Homo sapiens MRPL2 – Large ribosomal subunit protein uL2m (entries 1 to 202 of 607)

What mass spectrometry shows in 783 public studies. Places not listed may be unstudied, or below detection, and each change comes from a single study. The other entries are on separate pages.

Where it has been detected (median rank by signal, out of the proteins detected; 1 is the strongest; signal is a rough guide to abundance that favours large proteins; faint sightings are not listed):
- mammary xenograft tumor (Homo sapiens with Mus musculus) | no. 640 of 8100 (1 study)
- cardiac microtissue | no. 610 of 3300 (1 study)
- OV231 cells | no. 950 of 7200 (1 study)
- PEO1 cells | no. 1000 of 6300 (1 study)
- cancer cell lines | no. 1300 of 7300 (1 study)
- LNCaP AI cells | no. 1300 of 6700 (1 study)
- MD55A3 cells | no. 1500 of 7700 (1 study)
- Flp-In T-REx 293 cells | no. 1600 of 8300 (1 study)
- IMR-90 cells | no. 1500 of 7500 (1 study)
- NCI-H23 cells | no. 1300 of 5400 (2 studies, 1200 to 1500)
- gingival epithelial cells | no. 620 of 1100 (1 study)
- OVCAR-3 cells | no. 1700 of 8700 (2 studies, 1400 to 2100)
- NCI-H292 cells | no. 870 of 2000 (1 study)
- LS180 cells | no. 2100 of 11000 (1 study)
- MCF10A cells | no. 1600 of 6800 (6 studies, 1400 to 3600)
- prostate tumor orthograft (Homo sapiens with Mus musculus) | no. 1100 of 3000 (1 study)
- SK-MEL-28 cells | no. 2100 of 11000 (1 study)
- H4 cells | no. 1500 of 5100 (1 study)
- KCNR cells | no. 1900 of 8700 (1 study)
- KM12C cells | no. 1700 of 6800 (1 study)
- prostate cancer cells | no. 1800 of 7100 (3 studies, 840 to 1800)
- SEM cells | no. 1900 of 8100 (1 study)
- intestine | no. 1100 of 2600 (1 study)
- proximal tubular epithelial cells | no. 1800 of 6400 (1 study)
- induced hepatocytes | no. 1700 of 5900 (1 study)
- SW1463 cells | no. 2100 of 8600 (1 study)
- N/TERT-1 keratinocytes | no. 1900 of 6900 (1 study)
- MAST109 cells | no. 2100 of 8700 (1 study)
- Mast97 cells | no. 2100 of 8700 (1 study)
- VL-17A cells | no. 1800 of 6100 (1 study)
- imBMEP-A cells | no. 1400 of 3500 (1 study)
- kidney tubules | no. 1600 of 5000 (1 study)
- brain organoids (Homo sapiens with Oropouche virus) | no. 1700 of 5200 (1 study)
- H460 cells | no. 1600 of 4800 (2 studies, 1500 to 1800)
- low-grade serous ovarian carcinoma cell lines | no. 1800 of 5500 (1 study)
- iPSC-derived cardiomyocytes | no. 1600 of 4600 (6 studies, 1500 to 3800)
- OV81.2 cells | no. 2000 of 7200 (1 study)
- differentiated neurons | no. 1400 of 3200 (1 study)
- MFM223 and MDA-MB-231 cells | no. 2000 of 6900 (1 study)
- D283 Med cells | no. 2400 of 9600 (1 study)
- LS1034 cells | no. 2200 of 7900 (1 study)
- LM3 cells | no. 1800 of 5300 (1 study)
- EA.hy926 cells | no. 2200 of 7900 (2 studies)
- PSN1 cells | no. 2300 of 8900 (1 study)
- pancreatic cancer cells | no. 2000 of 6300 (3 studies, 1900 to 3300)
- MM.1S cells | no. 1900 of 5600 (8 studies, middle half 1700 to 2900)
- pericytes | no. 2000 of 6500 (1 study)
- SK-N-SH cells (Homo sapiens with Severe acute respiratory syndrome coronavirus 2) | no. 1700 of 4600 (1 study)
- SK-N-BE(2)-C cells | no. 1700 of 4700 (1 study)
- lung microvascular endothelial cells | no. 1700 of 4600 (1 study)
- occipital artery | no. 1600 of 4200 (1 study)
- SK-BR-3 cells | no. 1900 of 5600 (1 study)
- skeletal muscle | no. 1800 of 4900 (2 studies, 850 to 2700)
- NCI-H2030 cells | no. 1900 of 5600 (2 studies, 1100 to 2600)
- 143B cells | no. 1700 of 4500 (1 study)
- A431 cells | no. 2300 of 7900 (3 studies, 2100 to 2500)
- lung adenocarcinoma cells | no. 2100 of 7100 (2 studies, 990 to 3300)
- MelJuSo cells | no. 2100 of 6700 (1 study)
- Merkel cell carcinoma xenograft tumor (Homo sapiens with Mus musculus) | no. 2600 of 11000 (1 study)
- CuFi-5 cells | no. 1500 of 3700 (1 study)
- LS174T cells | no. 1800 of 4700 (2 studies, 1100 to 2400)
- NCI-H660 cells | no. 2500 of 9500 (1 study)
- KM12L4a cells | no. 1900 of 5600 (1 study)
- melanoma | no. 2000 of 6100 (2 studies, 1700 to 2300)
- glioma stem cells | no. 2400 of 8500 (2 studies, 1500 to 3300)
- intestinal organoid monolayers (Homo sapiens with microbial community) | no. 2100 of 6300 (1 study)
- breast cell lines | no. 1300 of 2300 (1 study)
- HepG2 cells | no. 2100 of 6200 (19 studies, middle half 1600 to 2500)
- HK-2 cells | no. 1800 of 4600 (2 studies, 1500 to 2100)
- NCI-H1975 cells | no. 2300 of 7900 (1 study)
- patient-derived tumoroids | no. 2100 of 6600 (1 study)
- fibroblasts (Homo sapiens with Human betaherpesvirus 5) | no. 2200 of 6900 (1 study)
- valve interstitial cells | no. 2300 of 7600 (1 study)
- bile duct | no. 1800 of 4600 (1 study)
- BLM cells | no. 2300 of 7700 (1 study)
- HL-60 cells | no. 2000 of 5700 (3 studies, 1600 to 2300)
- A2780 cells | no. 2100 of 6100 (4 studies, 1300 to 2600)
- SK-N-BE(2) cells | no. 2200 of 6600 (2 studies, 1800 to 2600)
- RD cells (Homo sapiens with Enterovirus A71) | no. 1400 of 2600 (1 study)
- iPSC-derived endothelial cells | no. 2200 of 6700 (1 study)
- intrahepatic cholangiocarcinoma cell lines | no. 1400 of 2700 (1 study)
- colorectal adenoma | no. 2000 of 5200 (2 studies, 1700 to 2200)
- embryonic stem cells | no. 2300 of 7100 (6 studies, 1400 to 4400)
- GSC456 glioblastoma stem cells | no. 2300 of 7000 (1 study)
- BT-20 cells | no. 2500 of 8100 (1 study)
- LNCaP cells | no. 2200 of 6100 (6 studies, 840 to 2800)
- NB1 cells | no. 2500 of 8300 (2 studies, 2400 to 2600)
- MEL202 R625G-DEG cells | no. 2500 of 7900 (1 study)
- HT-29 cells | no. 2300 of 7100 (6 studies, 280 to 3000)
- lung | no. 2600 of 8800 (1 study)
- 451Lu cells | no. 1800 of 4000 (1 study)
- rectal cancer | no. 1800 of 4000 (1 study)
- SH-SY5Y cells | no. 2400 of 7500 (12 studies, middle half 2200 to 3100)
- kidney cortex | no. 2200 of 6200 (1 study)
- MRC-5 cells (Homo sapiens with Simian adenovirus Y25 with Severe acute respiratory syndrome coronavirus 2) | no. 2200 of 5900 (1 study)
- DLD-1 cells | no. 2300 of 6600 (5 studies, 2100 to 3100)
- HEK293T cells | no. 2200 of 6300 (30 studies, middle half 1900 to 3000)
- Hs 578T cells | no. 2200 of 5800 (1 study)
- T-REx-293 cells | no. 2400 of 7100 (2 studies, 1600 to 3200)
- SK-MEL-147 cells | no. 2500 of 8000 (1 study)
- lymphoma cell lines | no. 2700 of 9100 (1 study)
- HSC-6 cells | no. 1600 of 3200 (1 study)
- neural stem cells | no. 2600 of 8400 (2 studies, 2400 to 2900)
- pericytes (Homo sapiens with Human immunodeficiency virus 1 with Severe acute respiratory syndrome coronavirus 2) | no. 2300 of 6500 (1 study)
- Calu-3 cells | no. 2500 of 7400 (2 studies, 2200 to 2700)
- pericytes (Homo sapiens with Severe acute respiratory syndrome coronavirus 2) | no. 2300 of 6500 (1 study)
- limbal epithelial stem cells | no. 1800 of 4100 (1 study)
- BE(2)-C cells | no. 2500 of 7400 (1 study)
- cultured adipocytes | no. 2200 of 6000 (1 study)
- HCT116 cells | no. 2200 of 6000 (25 studies, middle half 2000 to 2700)
- Calu-3 cells (Homo sapiens with Severe acute respiratory syndrome coronavirus 2) | no. 2500 of 7400 (3 studies, 2100 to 3100)
- KM12SM cells | no. 2400 of 6700 (1 study)
- Huh7 cells (Homo sapiens with Severe acute respiratory syndrome coronavirus 2) | no. 2200 of 5900 (2 studies, 1900 to 2600)
- HepAD38 cells | no. 1900 of 4400 (1 study)
- DAOY cells | no. 2300 of 5900 (2 studies, 1300 to 3200)
- RD cells | no. 2600 of 7700 (2 studies, 1800 to 3400)
- A549-ACE2 cells (Homo sapiens with Severe acute respiratory syndrome-related coronavirus) | no. 2200 of 5700 (1 study)
- RH36 cells | no. 1900 of 4300 (1 study)
- left ventricle myocardium | no. 1600 of 2800 (1 study)
- MRC-5 cells | no. 2300 of 5900 (1 study)
- WM239A cells | no. 2500 of 7200 (1 study)
- HFFF2 cells | no. 2400 of 6700 (1 study)
- osteosarcoma cells | no. 2500 of 7100 (1 study)
- Huh7 cells | no. 2500 of 7300 (10 studies, middle half 2500 to 3000)
- SNU-C5 cells (Homo sapiens with Escherichia coli) | no. 2900 of 9100 (1 study)
- choroid plexus organoids | no. 2400 of 6300 (1 study)
- HEK293A cells | no. 2000 of 4400 (1 study)
- A549 cells (Homo sapiens with Influenza A virus) | no. 2600 of 7100 (4 studies, 1200 to 2900)
- hematopoietic stem cells | no. 1800 of 3500 (1 study)
- T47D cells | no. 2300 of 5900 (3 studies, 2300 to 2700)
- temporal artery | no. 2000 of 4200 (1 study)
- gastric cancer cell lines | no. 2700 of 7500 (1 study)
- SW620 cells | no. 2500 of 6700 (4 studies, 2300 to 4000)
- HMy2.C1R cells | no. 2700 of 7700 (1 study)
- iPSC-derived astrocytes | no. 2500 of 6800 (4 studies, 1700 to 3400)
- HUVEC | no. 2500 of 6500 (5 studies, 2400 to 4500)
- 293T cells (Homo sapiens with Severe acute respiratory syndrome coronavirus 2) | no. 2700 of 7600 (1 study)
- heart left ventricle | no. 2600 of 6800 (2 studies, 1600 to 3500)
- amniotic fluid cells | no. 1600 of 2700 (1 study)
- A549-ACE2 cells (Homo sapiens with Severe acute respiratory syndrome coronavirus 2) | no. 2300 of 5400 (2 studies, 2000 to 2600)
- Panc-1 cells | no. 2500 of 6600 (5 studies, 1700 to 3400)
- MDA-MB-231-LM2 cells | no. 2300 of 5600 (1 study)
- 293T cells | no. 2700 of 7600 (1 study)
- kidney tubular epithelial cells | no. 3000 of 9200 (1 study)
- QBI-293 cells | no. 2600 of 7000 (1 study)
- BT-474 cells | no. 2500 of 6100 (3 studies, 1900 to 2900)
- SK-OV-3 cells | no. 1700 of 2900 (2 studies, 510 to 2900)
- Hep3B2.1-7 cells | no. 2600 of 6600 (1 study)
- right ventricle myocardium | no. 1600 of 2600 (1 study)
- fibroblasts | no. 2600 of 6800 (5 studies, 1500 to 4400)
- glioblastoma cells | no. 2700 of 7200 (3 studies, 2200 to 3500)
- HEK293 cells | no. 2600 of 6800 (36 studies, middle half 1700 to 3200)
- blastocyst | no. 2400 of 5800 (1 study)
- OCI-AML2 cells | no. 2300 of 5200 (2 studies, 1200 to 3400)
- HaCaT cells | no. 2200 of 4900 (6 studies, 1200 to 4600)
- OVSAHO cells | no. 2300 of 5000 (1 study)
- HD-MB03 cells | no. 2100 of 4300 (2 studies, 1900 to 2300)
- HFFF2 cells (Homo sapiens with Human betaherpesvirus 5) | no. 2700 of 6800 (1 study)
- NCI-H929 cells | no. 3000 of 8500 (1 study)
- HT-1080 cells | no. 2900 of 8200 (3 studies, 2400 to 4300)
- liver metastasis | no. 2700 of 7000 (1 study)
- AML blasts | no. 2500 of 5800 (2 studies, 2100 to 2800)
- KMS-34 cells | no. 2200 of 4700 (1 study)
- germinal vesicle oocytes | no. 2500 of 6000 (1 study)
- SNU-C5 cells | no. 2900 of 8000 (1 study)
- A549 cells (Homo sapiens with Human adenovirus C serotype 5) | no. 2400 of 5600 (1 study)
- bladder cancer cell lines | no. 2300 of 4900 (1 study)
- breast | no. 2500 of 5900 (1 study)
- OCI-Ly1 cells | no. 2900 of 7900 (1 study)
- THP-1 cells | no. 2500 of 6000 (11 studies, middle half 1900 to 2900)
- cultured breast cell line | no. 2700 of 6900 (1 study)
- MDA-MB-231 cells | no. 2300 of 5100 (25 studies, middle half 1900 to 2900)
- K562 cells | no. 2600 of 6200 (18 studies, middle half 2300 to 2900)
- stem cell-derived cerebral organoids | no. 2500 of 5600 (1 study)
- OCI-AML3 cells | no. 2200 of 4300 (3 studies, 2200 to 3300)
- cultured cancer cells | no. 3000 of 8300 (1 study)
- giant cell tumor of bone cells | no. 2800 of 7000 (1 study)
- UM-UC-3 cells | no. 2400 of 5200 (1 study)
- HepaRG cells | no. 1600 of 2400 (1 study)
- differentiated neural progenitor cells | no. 2500 of 5900 (1 study)
- MDA-MB-468 cells | no. 2600 of 6200 (4 studies, 2100 to 3100)
- colon goblet cells | no. 2700 of 6800 (1 study)
- adrenal gland | no. 2800 of 6900 (2 studies, 2700 to 2800)
- adipose-derived stem cells | no. 1800 of 3100 (1 study)
- EBC-1 cells | no. 2800 of 7100 (1 study)
- mobilized peripheral blood CD34+ cells | no. 3000 of 8300 (1 study)
- RPMI-8226 cells | no. 2600 of 6200 (2 studies, 2600 to 2700)
- metastatic pancreatic ductal adenocarcinoma tumor | no. 2800 of 7000 (1 study)
- right atrium | no. 2400 of 5200 (2 studies, 2200 to 2600)
- head and neck squamous cell carcinoma tumor | no. 3200 of 9200 (1 study)
- bone marrow mesenchymal stem cells | no. 2800 of 7100 (1 study)
- SUM159PT cells | no. 2500 of 5600 (4 studies, 2200 to 3800)
- MIA PaCa-2 cells | no. 2600 of 6100 (8 studies, middle half 2400 to 3400)
- Jurkat cells | no. 2900 of 7500 (9 studies, middle half 2800 to 3600)
- C3A cells | no. 2000 of 3400 (1 study)
- BT-549 cells | no. 2900 of 7200 (2 studies)
- cardiac organoids | no. 2500 of 5200 (2 studies, 1500 to 3400)
- A375 cells | no. 2700 of 6200 (9 studies, middle half 2100 to 3400)
- CD8+ CAR-T cells | no. 2700 of 6400 (1 study)
- SNU-387 cells | no. 2700 of 6300 (2 studies, 2600 to 2800)
- MOLM-13 cells | no. 3000 of 7600 (2 studies, 2700 to 3300)
- CD34+ hematopoietic stem/progenitor cells | no. 2900 of 7000 (1 study)